# Whole-cell proteome of the syntrophic bacterium Syntrophus aciditrophicus SB (rows 1–203 of 1220)

Syntrophus aciditrophicus is an anaerobic bacterium that breaks down fatty and aromatic acids such as benzoate into acetate, CO2, formate and hydrogen. It depends on hydrogen-consuming partners such as methanogens to keep these reactions energetically favourable. Benzoate is degraded through a series of coenzyme A thioester intermediates, some of which are reactive enough to acylate lysine residues on proteins. Cultured cells were digested whole, fractionated and analysed by shotgun mass spectrometry without antibody enrichment, as part of a survey of lysine acylation.

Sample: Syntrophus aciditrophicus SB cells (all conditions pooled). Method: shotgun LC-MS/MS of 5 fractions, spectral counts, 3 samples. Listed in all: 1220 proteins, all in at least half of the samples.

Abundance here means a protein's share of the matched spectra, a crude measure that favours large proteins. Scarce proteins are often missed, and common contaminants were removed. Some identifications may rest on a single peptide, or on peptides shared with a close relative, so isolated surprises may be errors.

  SYN_02896 (4-hydroxybenzoate--CoA ligase / benzoate--CoA ligase) [Q2LRH0]: 24000 ppm
  SYN_02635 (Acetyl-CoA synthetase) [Q2LWR8]: 13000 ppm
  SYN_03116 (Hypothetical exported protein) [Q2LWR5]: 12000 ppm
  atpA1 (ATP synthase subunit alpha 1) [Q2LQZ7]: 11000 ppm
  bamA (6-oxocyclohex-1-ene-1-carbonyl-CoA hydrolase) [Q2LXU2]: 11000 ppm
  groEL2 (Chaperonin GroEL 2) [Q2LTG7]: 10000 ppm
  SYN_01655 (6-hydroxycyclohex-1-ene-1-carboxyl-CoA dehydrogenase) [Q2LXU3]: 9800 ppm
  SYN_00481 (Glutaconyl-CoA decarboxylase A subunit) [Q2LUY7]: 9100 ppm
  dnaK (Chaperone protein DnaK) [Q2LUH6]: 9100 ppm
  atpD (ATP synthase subunit beta) [Q2LR05]: 8800 ppm
  rpoB (DNA-directed RNA polymerase subunit beta) [Q2LQ87]: 7500 ppm
  groEL3 (Chaperonin GroEL 3) [Q2LU42]: 7000 ppm
  tuf (Elongation factor Tu) [Q2LQA3]: 6700 ppm
  SYN_00198 (Outer membrane porin protein) [Q2LRQ5]: 6700 ppm
  SYN_02638 (Iron-sulphur-binding reductase) [Q2LWR1]: 6600 ppm
  rpoC (DNA-directed RNA polymerase subunit beta') [Q2LQ86]: 6500 ppm
  SYN_02966 (Phosphoenolpyruvate synthase) [Q2LRB5]: 6300 ppm
  SYN_03032 (Aldehyde dehydrogenase (Ferredoxin)) [Q2LQ04]: 6200 ppm
  SYN_02642 (Acetyl-CoA acetyltransferase) [Q2LWQ5]: 6200 ppm
  SYN_02637 (Electron transfer flavoprotein alpha-subunit) [Q2LWR0]: 5900 ppm
  SYN_02201 (Pyruvate dehydrogenase (Ferredoxin/flavodoxin-dependent)) [Q2LYH6]: 5000 ppm
  SYN_00626 (Heterodisulfide reductase, subunit A and related polyferredoxins) [Q2LPK4]: 5000 ppm
  SYN_01653 (Putative enoyl-CoA hydratase) [Q2LXU6]: 4900 ppm
  hppA (Putative K(+)-stimulated pyrophosphate-energized sodium pump) [Q2LUL1]: 4800 ppm
  SYN_00603 (Formate dehydrogenase major subunit) [Q2LVY7]: 4800 ppm
  rnfC (Ion-translocating oxidoreductase complex subunit C) [Q2LXT2]: 4700 ppm
  SYN_02898 (4-hydroxybenzoate--CoA ligase / benzoate--CoA ligase) [Q2LRH7]: 4500 ppm
  SYN_01681 (Acetyl-CoA acetyltransferase) [Q2LXR7]: 4400 ppm
  alaS (Alanine--tRNA ligase) [Q2LPL7]: 4300 ppm
  SYN_00480 (Acyl-CoA dehydrogenase, short-chain specific) [Q2LUY8]: 4200 ppm
  groEL1 (Chaperonin GroEL 1) [Q2LPJ8]: 4200 ppm
  eno (Enolase) [Q2LR33]: 3800 ppm
  infB (Translation initiation factor IF-2) [Q2LWU6]: 3700 ppm
  thrS (Threonine--tRNA ligase) [Q2LR22]: 3700 ppm
  atpH (ATP synthase subunit delta) [Q2LQZ8]: 3700 ppm
  guaB (Inosine-5'-monophosphate dehydrogenase) [Q2LTT4]: 3500 ppm
  SYN_00417 (S-adenosylmethionine synthetase) [Q2LSR0]: 3500 ppm
  SYN_01810 (Glyceraldehyde-3-phosphate dehydrogenase) [Q2LWW2]: 3400 ppm
  SYN_02074 (Efflux pump membrane transporter) [Q2LY61]: 3400 ppm
  tig (Trigger factor) [Q2LTK6]: 3400 ppm
  SYN_00152 (NADH:ubiquinone oxidoreductase, NADH-binding subunit) [Q2LYA9]: 3300 ppm
  SYN_01310 (3-hydroxyacyl-CoA dehydrogenase) [Q2LUN4]: 3300 ppm
  SYN_02445 (Aromatic ring hydroxylase) [Q2LR84]: 3300 ppm
  trpB (Tryptophan synthase beta chain) [Q2LUD9]: 3300 ppm
  rpoD (RNA polymerase sigma factor RpoD) [Q2LVE8]: 3200 ppm
  SYN_00365 (ABC-type nitrate/sulfonate/bicarbonate transport systems, periplasmic components) [Q2LXH8]: 3200 ppm
  SYN_00259 (Fe-S oxidoreductase) [Q2LT65]: 3200 ppm
  SYN_02382 (Glutamate dehydrogenase) [Q2LQG2]: 3200 ppm
  pheT (Phenylalanine--tRNA ligase beta subunit) [Q2LR26]: 3100 ppm
  SYN_03818 (Rhodanese domain protein) [Q2LXG9]: 3100 ppm
  glyS (Glycine--tRNA ligase beta subunit) [Q2LVI9]: 3100 ppm
  SYN_01662 (Sodium-translocating NADH-quinone reductase subunit C) [Q2LXU0]: 3100 ppm
  SYN_01156 (Endopeptidase La) [Q2LPQ4]: 3100 ppm
  SYN_00886 (6-phosphofructokinase) [Q2LTU1]: 3000 ppm
  secD (Protein translocase subunit SecD) [Q2LVH4]: 3000 ppm
  SYN_03197 (30S ribosomal protein S1) [Q2LSR9]: 3000 ppm
  rplL (Large ribosomal subunit protein bL12) [Q2LQ88]: 3000 ppm
  pnp (Polyribonucleotide nucleotidyltransferase) [Q2LWT4]: 3000 ppm
  SYN_00123 (D-3-phosphoglycerate dehydrogenase) [Q2LSJ2]: 2900 ppm
  gyrA (DNA gyrase subunit A) [Q2LYA0]: 2800 ppm
  atpG (ATP synthase gamma chain) [Q2LQZ6]: 2800 ppm
  clpB (Chaperone protein ClpB) [Q2LUK2]: 2700 ppm
  SYN_01455 (Tyrosine phenol-lyase) [Q2LRX9]: 2700 ppm
  argG (Argininosuccinate synthase) [Q2LT97]: 2700 ppm
  SYN_00527 (Periplasmic serine endoprotease DegP-like) [Q2LPN7]: 2700 ppm
  SYN_02636 (Electron transfer flavoprotein beta-subunit) [Q2LWQ9]: 2700 ppm
  SYN_00625 (Iron-sulfur protein associated with hydrogenases) [Q2LPK5]: 2700 ppm
  SYN_00231 (Alpha-1,4 glucan phosphorylase) [Q2LXZ0]: 2700 ppm
  SYN_02112 (Acetyl-CoA synthetase beta subunit) [Q2LS75]: 2600 ppm
  metG (Methionine--tRNA ligase) [Q2LUB6]: 2600 ppm
  SYN_02226 (ABC-type phosphate transport system, periplasmic component) [Q2LPI5]: 2500 ppm
  SYN_00088 (3-isopropylmalate dehydrogenase) [Q2LWI5]: 2500 ppm
  SYN_01242 (Glutamate dehydrogenase) [Q2LW88]: 2400 ppm
  rny (Ribonuclease Y) [Q2LRA0]: 2400 ppm
  purH (Bifunctional purine biosynthesis protein PurH) [Q2LR90]: 2400 ppm
  SYN_01369 (NADH-quinone oxidoreductase chain F) [Q2LSB6]: 2400 ppm
  SYN_01680 (3-oxoacyl-reductase) [Q2LXS6]: 2400 ppm
  SYN_02093 (Hypothetical cytosolic protein) [Q2LY42]: 2400 ppm
  SYN_01961 (Putative peptidoglycan binding protein) [Q2LTH8]: 2400 ppm
  rpoA (DNA-directed RNA polymerase subunit alpha) [Q2LQC9]: 2400 ppm
  SYN_02754 (ATPases involved in DNA repair) [Q2LRR6]: 2400 ppm
  SYN_02075 (Acriflavin resistance periplasmic protein) [Q2LY62]: 2400 ppm
  SYN_00606 (Glutamate synthase (NADPH)) [Q2LVY4]: 2300 ppm
  trpD (Anthranilate phosphoribosyltransferase) [Q2LPV3]: 2300 ppm
  adk (Adenylate kinase) [Q2LTN2]: 2300 ppm
  SYN_01370 (Iron only hydrogenase large subunit) [Q2LSB7]: 2300 ppm
  SYN_01161 (Hypothetical cytosolic protein) [Q2LPN6]: 2200 ppm
  SYN_00555 (Peptidyl-prolyl cis-trans isomerase) [Q2LQY6]: 2200 ppm
  SYNAS_25580 (Uncharacterized solute-binding protein SYNAS_25580) [Q2LWH5]: 2200 ppm
  rplA (Large ribosomal subunit protein uL1) [Q2LQ90]: 2200 ppm
  SYN_00921 (Outer membrane protein) [Q2LVM3]: 2200 ppm
  groS (10 kDa chaperonin) [Q2LTG3]: 2100 ppm
  guaA (GMP synthase [glutamine-hydrolyzing]) [Q2LXX1]: 2100 ppm
  leuS (Leucine--tRNA ligase) [Q2LQK5]: 2100 ppm
  SYN_00030 (Molecular chaperone) [Q2LPJ5]: 2100 ppm
  SYN_01309 (Enoyl-CoA hydratase) [Q2LUN3]: 2100 ppm
  pgk (Phosphoglycerate kinase) [Q2LUS5]: 2100 ppm
  SYN_03148 (Xaa-pro aminopeptidase) [Q2LRF2]: 2000 ppm
  SYN_02559 (Rubrerythrin and thioesterase superfamily protein) [Q2LQN2]: 2000 ppm
  atpF (ATP synthase subunit b) [Q2LR00]: 2000 ppm
  SYN_01711 (Acetolactate synthase) [Q2LXN9]: 2000 ppm
  ilvD (Dihydroxy-acid dehydratase) [Q2LXP6]: 2000 ppm
  SYN_03002 (Hypothetical membrane protein) [Q2LUJ3]: 2000 ppm
  SYN_00029 (Molecular chaperone) [Q2LPJ6]: 2000 ppm
  SYNAS_14740 (Citrate (Re)-synthase) [Q2LTE1]: 2000 ppm
  SYN_01659 (Sodium-translocating NADH-quinone reductase subunit E) [Q2LXT8]: 2000 ppm
  SYN_01243 (Phosphoenolpyruvate synthase) [Q2LW96]: 2000 ppm
  SYN_00324 (Hypothetical cytosolic protein) [Q2LXL6]: 1900 ppm
  SYN_03226 (Transcriptional regulator, GntR family) [Q2LPL0]: 1900 ppm
  SYN_02196 (Ribonuclease E) [Q2LU58]: 1900 ppm
  SYN_02191 (Selenocysteine-specific protein translation Elongation Factor) [Q2LU53]: 1900 ppm
  SYN_02180 (Membrane protease subunit, stomatin/prohibitin-like protein) [Q2LTM0]: 1900 ppm
  SYN_02930 (Protein translation elongation factor G) [Q2LTP2]: 1800 ppm
  cpoB (Cell division coordinator CpoB) [Q2LRP5]: 1800 ppm
  rho (Transcription termination factor Rho) [Q2LWV6]: 1800 ppm
  rnfB (Ion-translocating oxidoreductase complex subunit B) [Q2LPK2]: 1800 ppm
  SYN_01228 (DNA-binding protein HU) [Q2LW81]: 1800 ppm
  SYN_02854 (Alpha-amylase) [Q2LSY2]: 1800 ppm
  ftsH (ATP-dependent zinc metalloprotease FtsH) [Q2LTJ9]: 1800 ppm
  SYN_01431 (Glutaconyl-CoA decarboxylase beta subunit) [Q2LQ26]: 1800 ppm
  SYN_02703 (5-methyltetrahydrofolate--homocysteine methyltransferase) [Q2LWJ5]: 1800 ppm
  hcp (Hydroxylamine reductase) [Q2LPX6]: 1800 ppm
  ileS (Isoleucine--tRNA ligase) [Q2LTG6]: 1800 ppm
  SYN_01772 (Type IV secretion) [Q2LWT2]: 1800 ppm
  selA (L-seryl-tRNA(Sec) selenium transferase) [Q2LWV3]: 1800 ppm
  SYN_02561 (Outer membrane OmpA family protein) [Q2LQF8]: 1700 ppm
  pal (Peptidoglycan-associated protein) [Q2LRP6]: 1700 ppm
  aroB (3-dehydroquinate synthase) [Q2LUD2]: 1700 ppm
  SYN_02073 (Type I secretion outer membrane protein) [Q2LY69]: 1700 ppm
  dapB (4-hydroxy-tetrahydrodipicolinate reductase) [Q2LTA0]: 1700 ppm
  ahcY (Adenosylhomocysteinase) [Q2LSQ9]: 1700 ppm
  SYN_01195 (Phenylacetate-coenzyme A ligase) [Q2LWE2]: 1700 ppm
  prs (Ribose-phosphate pyrophosphokinase) [Q2LUK7]: 1700 ppm
  secA (Protein translocase subunit SecA) [Q2LTP4]: 1700 ppm
  SYN_00257 (Heterodisulfide reductase, subunit A) [Q2LPZ5]: 1600 ppm
  SYN_00837 (ABC-type tungstate transport system, solute-binding protein) [Q2LPG9]: 1600 ppm
  ffh (Signal recognition particle protein) [Q2LVU8]: 1600 ppm
  carB (Carbamoyl-phosphate synthase large chain) [Q2LQN7]: 1600 ppm
  rplB (Large ribosomal subunit protein uL2) [Q2LQ98]: 1600 ppm
  rpsD (Small ribosomal subunit protein uS4) [Q2LQD0]: 1600 ppm
  aspS2 (Aspartate--tRNA(Asp/Asn) ligase 2) [Q2LTE0]: 1600 ppm
  SYN_02781 (Aspartokinase) [Q2LTK0]: 1600 ppm
  SYN_01907 (Small heat shock protein) [Q2LU35]: 1600 ppm
  SYN_02603 (Aspartyl/glutamyl-tRNA(Asn/Gln) amidotransferase subunit A) [Q2LPY7]: 1600 ppm
  rplE (Large ribosomal subunit protein uL5) [Q2LQA8]: 1600 ppm
  glyA (Serine hydroxymethyltransferase) [Q2LQM6]: 1600 ppm
  SYN_01678 (Acetyltransferase (GNAT) family protein) [Q2LXS4]: 1600 ppm
  SYN_00267 (Molybdopterin molybdenumtransferase) [Q2LT85]: 1600 ppm
  trpE (Anthranilate synthase component 1) [Q2LUE5]: 1600 ppm
  hslU (ATP-dependent protease ATPase subunit HslU) [Q2LT90]: 1600 ppm
  grpE (Protein GrpE) [Q2LUH5]: 1600 ppm
  proA (Gamma-glutamyl phosphate reductase) [Q2LU85]: 1600 ppm
  SYN_01303 (Hypothetical membrane protein) [Q2LUP1]: 1600 ppm
  rpsB (Small ribosomal subunit protein uS2) [Q2LTQ7]: 1600 ppm
  proS (Proline--tRNA ligase) [Q2LTR7]: 1500 ppm
  pheS (Phenylalanine--tRNA ligase alpha subunit) [Q2LR28]: 1500 ppm
  SYN_02094 (Hypothetical cytosolic protein) [Q2LY43]: 1500 ppm
  rplJ (Large ribosomal subunit protein uL10) [Q2LQ89]: 1500 ppm
  gyrB (DNA gyrase subunit B) [Q2LYA1]: 1500 ppm
  SYN_01040 (Pyruvate carboxylase carboxyltransferase subunit) [Q2LTN9]: 1500 ppm
  SYN_01613 (Glutamine synthetase) [Q2LXY8]: 1500 ppm
  SYN_02869 (Hydantoinase/oxoprolinase family) [Q2LUP4]: 1500 ppm
  SYN_01197 (Indolepyruvate oxidoreductase subunit IorA) [Q2LWD5]: 1500 ppm
  valS (Valine--tRNA ligase) [Q2LUR2]: 1500 ppm
  SYN_00031 (Molecular chaperone) [Q2LYH4]: 1500 ppm
  SYN_02585 (Transcrption factor sigma 54 type) [Q2LQP1]: 1500 ppm
  leuA (2-isopropylmalate synthase) [Q2LWJ3]: 1500 ppm
  SYN_02185 (Hypothetical exported protein) [Q2LTM6]: 1500 ppm
  SYN_00368 (Benzoyl-CoA reductase/2-hydroxyglutaryl-CoA dehydratase subunit, BcrC/BadD/HgdB) [Q2LXI1]: 1400 ppm
  SYN_00884 (Outer-membrane lipoprotein carrier protein) [Q2LRK4]: 1400 ppm
  SYN_02963 (Aminopeptidase) [Q2LRB7]: 1400 ppm
  lon (Lon protease) [Q2LTK3]: 1400 ppm
  SYN_02114 (Hypothetical cytosolic protein) [Q2LS73]: 1400 ppm
  SYN_00045 (Thioredoxin) [Q2LVG3]: 1400 ppm
  SYN_03003 (Predicted periplasmic or secreted lipoprotein) [Q2LUJ2]: 1400 ppm
  SYN_01491 (Flp pilus assembly protein) [Q2LSW2]: 1400 ppm
  purA (Adenylosuccinate synthetase) [Q2LSI8]: 1400 ppm
  rplI (Large ribosomal subunit protein bL9) [Q2LUJ5]: 1400 ppm
  SYN_00155 (Pyruvate:ferredoxin oxidoreductase alpha subunit) [Q2LYF0]: 1400 ppm
  yidC (Membrane protein insertase YidC) [Q2LSF9]: 1400 ppm
  SYN_00180 (Bacterial HflC protein) [Q2LRN6]: 1400 ppm
  SYN_01776 (Pili assembly protein) [Q2LWT8]: 1400 ppm
  SYN_01847 (ATPase of AAA+ superfamily) [Q2LTY1]: 1400 ppm
  panB (3-methyl-2-oxobutanoate hydroxymethyltransferase) [Q2LTJ5]: 1300 ppm
  glnS (Glutamine--tRNA ligase) [Q2LS81]: 1300 ppm
  SYN_00554 (Rod shape-determining protein) [Q2LQZ5]: 1300 ppm
  SYN_02923 (Glucosamine--fructose-6-phosphate aminotransferase (Isomerizing)) [Q2LRK1]: 1300 ppm
  SYN_00166 (Metallo-beta-lactamase protein) [Q2LYC2]: 1300 ppm
  SYN_00836 (ABC-type tungstate transport system, solute-binding protein) [Q2LPG8]: 1300 ppm
  SYN_01699 (Acyl-CoA dehydrogenase) [Q2LXQ7]: 1300 ppm
  SYN_02219 (Ni/Fe hydrogenase beta subunit) [Q2LYE0]: 1300 ppm
  SYN_02194 (2-isopropylmalate synthase) [Q2LU50]: 1300 ppm
  SYN_01538 (Universal stress protein family) [Q2LVI8]: 1300 ppm
  SYN_00432 (Methyl-accepting chemotaxis protein) [Q2LR59]: 1300 ppm
  SYN_01931 (ATPase involved in pili bigenesis) [Q2LUD1]: 1300 ppm
  SYN_03227 (Succinyl-CoA synthetase beta chain) [Q2LPK9]: 1300 ppm
  ftsA (Cell division protein FtsA) [Q2LR54]: 1300 ppm
  SYN_02378 (ATPase clp protease ATP binding subunit) [Q2LQK9]: 1300 ppm
  SYN_00051 (Predicted ATPase with chaperone activity) [Q2LTF0]: 1300 ppm
  SYN_00532 (UDP-glucose 6-dehydrogenase) [Q2LR13]: 1300 ppm
  SYN_00846 (Transmembrane symporter) [Q2LWD2]: 1200 ppm
  serS (Serine--tRNA ligase) [Q2LU60]: 1200 ppm
  SYN_01706 (Periplasmic serine endoprotease DegP-like) [Q2LXP4]: 1200 ppm

The most frequently detected proteins include the core benzoate-degradation enzymes: benzoate–CoA ligase, 6-oxocyclohex-1-ene-1-carbonyl-CoA hydrolase (BamA), 6-hydroxycyclohex-1-ene-1-carboxyl-CoA dehydrogenase and glutaconyl-CoA decarboxylase. Also prominent are acetyl-CoA synthetase, second only to the ligase, and components of energy conservation such as ATP synthase, the Rnf complex, formate dehydrogenase and a pyrophosphate-energized sodium pump. Spectral counts tend to favour large proteins, which partly explains the high placing of RNA polymerase subunits.